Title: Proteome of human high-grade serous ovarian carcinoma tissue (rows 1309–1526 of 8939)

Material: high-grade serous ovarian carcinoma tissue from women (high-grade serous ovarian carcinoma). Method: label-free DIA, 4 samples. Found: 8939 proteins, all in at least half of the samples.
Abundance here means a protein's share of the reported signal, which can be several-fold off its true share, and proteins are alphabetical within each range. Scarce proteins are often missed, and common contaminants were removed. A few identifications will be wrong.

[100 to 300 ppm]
- AAMDC, Mth938 domain-containing protein
- ABCF3, ATP-binding cassette sub-family F member 3
- ABHD10, Palmitoyl-protein thioesterase ABHD10, mitochondrial
- ABHD11, sn-1-specific diacylglycerol lipase ABHD11
- ABI1, Abl interactor 1
- ACO1, Cytoplasmic aconitate hydratase
- ACY1, Aminoacylase-1
- ADPRS, ADP-ribosylhydrolase ARH3
- ADSS2, Adenylosuccinate synthetase isozyme 2
- AFM, Afamin
- AIMP1, Aminoacyl tRNA synthase complex-interacting multifunctional protein 1
- ALDH5A1, Succinate-semialdehyde dehydrogenase, mitochondrial
- APOA4, Apolipoprotein A-IV
- APOC2, Apolipoprotein C-II
- ARL1, ADP-ribosylation factor-like protein 1
- ASB6, Ankyrin repeat and SOCS box protein 6
- ASPH, Aspartyl/asparaginyl beta-hydroxylase
- ATP5MK, ATP synthase F(0) complex subunit k, mitochondrial
- ATP6V1B2, V-type proton ATPase subunit B, brain isoform
- BCLAF1, Bcl-2-associated transcription factor 1
- BNC2, Zinc finger protein basonuclin-2
- BPGM, Bisphosphoglycerate mutase
- C1QB, Complement C1q subcomponent subunit B
- CAB39, Calcium-binding protein 39
- CAV1, Caveolin-1
- CAVIN1, Caveolae-associated protein 1
- CCDC6, Coiled-coil domain-containing protein 6
- CD2AP, CD2-associated protein
- CDK16, Cyclin-dependent kinase 16
- CDV3, Protein CDV3 homolog
- CFL2, Cofilin-2
- CHCHD2, Coiled-coil-helix-coiled-coil-helix domain-containing protein 2
- CHMP1B, Charged multivesicular body protein 1b
- CHORDC1, Cysteine and histidine-rich domain-containing protein 1
- CIAPIN1, Anamorsin
- CISD2, CDGSH iron-sulfur domain-containing protein 2
- CLIC4, Chloride intracellular channel protein 4
- CMYA5, Cardiomyopathy-associated protein 5
- COL14A1, Collagen alpha-1(XIV) chain
- COL18A1, Collagen alpha-1(XVIII) chain
- COPS6, COP9 signalosome complex subunit 6
- CPSF6, Cleavage and polyadenylation specificity factor subunit 6
- CRKL, Crk-like protein
- CSK, Tyrosine-protein kinase CSK
- CSNK2A1, Casein kinase II subunit alpha
- CST3, Cystatin-C
- CTSA, Lysosomal protective protein
- CYBB, NADPH oxidase 2
- CYBRD1, Plasma membrane ascorbate-dependent reductase CYBRD1
- DCTN1, Dynactin subunit 1
- DCXR, L-xylulose reductase
- DDX39A, ATP-dependent RNA helicase DDX39A
- DDX55, ATP-dependent RNA helicase DDX55
- DDX6, Probable ATP-dependent RNA helicase DDX6
- DHRS7, Dehydrogenase/reductase SDR family member 7
- DIABLO, Diablo IAP-binding mitochondrial protein
- DIAPH1, Protein diaphanous homolog 1
- DKC1, H/ACA ribonucleoprotein complex subunit DKC1
- DR1, Protein Dr1
- DSG2, Desmoglein-2
- EBP, 3-beta-hydroxysteroid-Delta(8),Delta(7)-isomerase
- EFTUD2, 116 kDa U5 small nuclear ribonucleoprotein component
- EHD1, EH domain-containing protein 1
- EIF2A, Eukaryotic translation initiation factor 2A
- EIF3D, Eukaryotic translation initiation factor 3 subunit D
- EIF3F, Eukaryotic translation initiation factor 3 subunit F
- EIF3J, Eukaryotic translation initiation factor 3 subunit J
- EIF3L, Eukaryotic translation initiation factor 3 subunit L
- EIF3M, Eukaryotic translation initiation factor 3 subunit M
- EPB41, Protein 4.1
- EPB41L2, Band 4.1-like protein 2
- ERAP1, Endoplasmic reticulum aminopeptidase 1
- ESAM, Endothelial cell-selective adhesion molecule
- ESYT2, Extended synaptotagmin-2
- F11R, Junctional adhesion molecule A
- FAHD1, Oxaloacetate tautomerase FAHD1, mitochondrial
- FAM32A, Protein FAM32A
- FARSA, Phenylalanine--tRNA ligase alpha subunit
- FBN2, Fibrillin-2
- FLOT1, Flotillin-1
- FXR1, RNA-binding protein FXR1
- GAR1, H/ACA ribonucleoprotein complex subunit 1
- GGH, Gamma-glutamyl hydrolase
- GLG1, Golgi apparatus protein 1
- GOLGA4, Golgin subfamily A member 4
- GRB2, Growth factor receptor-bound protein 2
- GSTM1, Glutathione S-transferase Mu 1
- GSTT1, Glutathione S-transferase theta-1
- HCLS1, Hematopoietic lineage cell-specific protein
- HDGFL2, Hepatoma-derived growth factor-related protein 2
- HPCAL1, Hippocalcin-like protein 1
- HTT, Huntingtin
- HUWE1, E3 ubiquitin-protein ligase HUWE1
- IFI30, Gamma-interferon-inducible lysosomal thiol reductase
- IFIT3, Interferon-induced protein with tetratricopeptide repeats 3
- IGHV4-34, Immunoglobulin heavy variable 4-34
- IGKV1-5, Immunoglobulin kappa variable 1-5
- IGLV7-46, Immunoglobulin lambda variable 7-46
- IL4I1, L-amino-acid oxidase
- ILK, Scaffold protein ILK
- IPO5, Importin-5
- IPO9, Importin-9
- KARS1, Lysine--tRNA ligase
- KTN1, Kinectin
- LAMTOR3, Ragulator complex protein LAMTOR3
- LEMD3, Inner nuclear membrane protein Man1
- LIN7C, Protein lin-7 homolog C
- LONP1, Lon protease homolog, mitochondrial
- LRBA, Lipopolysaccharide-responsive and beige-like anchor protein
- LRP1, Prolow-density lipoprotein receptor-related protein 1
- LYPLA2, Acyl-protein thioesterase 2
- MAGT1, Dolichyl-diphosphooligosaccharide--protein glycosyltransferase subunit MAGT1
- MAN1C1, Mannosyl-oligosaccharide 1,2-alpha-mannosidase IC
- MAN2B1, Lysosomal alpha-mannosidase
- MAP2K1, Dual specificity mitogen-activated protein kinase kinase 1
- MAPK3, Mitogen-activated protein kinase 3
- MCM6, DNA replication licensing factor MCM6
- MCTS1, Malignant T-cell-amplified sequence 1
- MOB4, MOB-like protein phocein
- MPDU1, Mannose-P-dolichol utilization defect 1 protein
- MUC1, Mucin-1
- NAP1L4, Nucleosome assembly protein 1-like 4
- NAPA, Alpha-soluble NSF attachment protein
- NAPRT, Nicotinate phosphoribosyltransferase
- NDUFA10, NADH dehydrogenase [ubiquinone] 1 alpha subcomplex subunit 10, mitochondrial
- NDUFA5, NADH dehydrogenase [ubiquinone] 1 alpha subcomplex subunit 5
- NDUFA9, NADH dehydrogenase [ubiquinone] 1 alpha subcomplex subunit 9, mitochondrial
- NDUFB11, NADH dehydrogenase [ubiquinone] 1 beta subcomplex subunit 11, mitochondrial
- NDUFB3, NADH dehydrogenase [ubiquinone] 1 beta subcomplex subunit 3
- NDUFB5, NADH dehydrogenase [ubiquinone] 1 beta subcomplex subunit 5, mitochondrial
- NDUFB6, NADH dehydrogenase [ubiquinone] 1 beta subcomplex subunit 6
- NDUFB9, NADH dehydrogenase [ubiquinone] 1 beta subcomplex subunit 9
- NDUFS7, NADH dehydrogenase [ubiquinone] iron-sulfur protein 7, mitochondrial
- NDUFV1, NADH dehydrogenase [ubiquinone] flavoprotein 1, mitochondrial
- NHP2, H/ACA ribonucleoprotein complex subunit 2
- NID1, Nidogen-1
- NIFK, MKI67 FHA domain-interacting nucleolar phosphoprotein
- NMT1, Glycylpeptide N-tetradecanoyltransferase 1
- NOD2, Nucleotide-binding oligomerization domain-containing protein 2
- NPTN, Neuroplastin
- NSF, Vesicle-fusing ATPase
- NUP107, Nuclear pore complex protein Nup107
- NUP214, Nuclear pore complex protein Nup214
- OSTF1, Osteoclast-stimulating factor 1
- PDCD5, Programmed cell death protein 5
- PDXDC1, Pyridoxal-dependent decarboxylase domain-containing protein 1
- PEPD, Xaa-Pro dipeptidase
- PFDN1, Prefoldin subunit 1
- PHPT1, 14 kDa phosphohistidine phosphatase
- PIN4, Peptidyl-prolyl cis-trans isomerase NIMA-interacting 4
- PITPNB, Phosphatidylinositol transfer protein beta isoform
- PLIN4, Perilipin-4
- PPAT, Amidophosphoribosyltransferase
- PPM1G, Protein phosphatase 1G
- PPP1R7, Protein phosphatase 1 regulatory subunit 7
- PSMB7, Proteasome subunit beta type-7
- PSMC6, 26S proteasome regulatory subunit 10B
- PSMD1, 26S proteasome non-ATPase regulatory subunit 1
- PSMD12, 26S proteasome non-ATPase regulatory subunit 12
- PSMD7, 26S proteasome non-ATPase regulatory subunit 7
- PSPH, Phosphoserine phosphatase
- PTRHD1, Putative peptidyl-tRNA hydrolase PTRHD1
- PYCARD, Apoptosis-associated speck-like protein containing a CARD
- RAC2, Ras-related C3 botulinum toxin substrate 2
- RANBP2, E3 SUMO-protein ligase RanBP2
- RBBP9, Serine hydrolase RBBP9
- RDH11, Retinol dehydrogenase 11
- RECQL, ATP-dependent DNA helicase Q1
- RERE, Arginine-glutamic acid dipeptide repeats protein
- RHEB, GTP-binding protein Rheb
- RHOG, Rho-related GTP-binding protein RhoG
- RNPS1, RNA-binding protein with serine-rich domain 1
- SCO1, Protein SCO1 homolog, mitochondrial
- SEC24C, Protein transport protein Sec24C
- SELENOH, Selenoprotein H
- SF3A1, Splicing factor 3A subunit 1
- SF3A3, Splicing factor 3A subunit 3
- SF3B6, Splicing factor 3B subunit 6
- SLC39A10, Zinc transporter ZIP10
- SMU1, WD40 repeat-containing protein SMU1
- SNRNP200, U5 small nuclear ribonucleoprotein 200 kDa helicase
- SNX6, Sorting nexin-6
- SPATA33, Spermatogenesis-associated protein 33
- SPCS2, Signal peptidase complex subunit 2
- SPCS3, Signal peptidase complex subunit 3
- SPPL2C, Signal peptide peptidase-like 2C
- SQOR, Sulfide:quinone oxidoreductase, mitochondrial
- SRPRA, Signal recognition particle receptor subunit alpha
- SRPRB, Signal recognition particle receptor subunit beta
- STOM, Stomatin
- STRAP, Serine-threonine kinase receptor-associated protein
- STT3B, Dolichyl-diphosphooligosaccharide--protein glycosyltransferase subunit STT3B
- SUGT1, Protein SGT1 homolog
- SURF6, Surfeit locus protein 6
- TARDBP, TAR DNA-binding protein 43
- TBCB, Tubulin-folding cofactor B
- THBS1, Thrombospondin-1
- THRAP3, Thyroid hormone receptor-associated protein 3
- TIAL1, Nucleolysin TIAR
- TIMM8A, Mitochondrial import inner membrane translocase subunit Tim8 A
- TMCO1, Calcium load-activated calcium channel
- TMEM263, Transmembrane protein 263
- TNFAIP2, Tumor necrosis factor alpha-induced protein 2
- TNPO1, Transportin-1
- TPR, Nucleoprotein TPR
- TRMT112, Multifunctional methyltransferase subunit TRM112-like protein
- TUBB2A, Tubulin beta-2A chain
- UBE2Z, Ubiquitin-conjugating enzyme E2 Z
- UCHL1, Ubiquitin carboxyl-terminal hydrolase isozyme L1
- UROD, Uroporphyrinogen decarboxylase
- USO1, General vesicular transport factor p115
- VBP1, Prefoldin subunit 3
- VCAN, Versican core protein
- VWA8, von Willebrand factor A domain-containing protein 8
- WBP11, WW domain-binding protein 11
- YAP1, Transcriptional coactivator YAP1
- YARS1, Tyrosine--tRNA ligase, cytoplasmic
- ZC3HAV1L, Zinc finger CCCH-type antiviral protein 1-like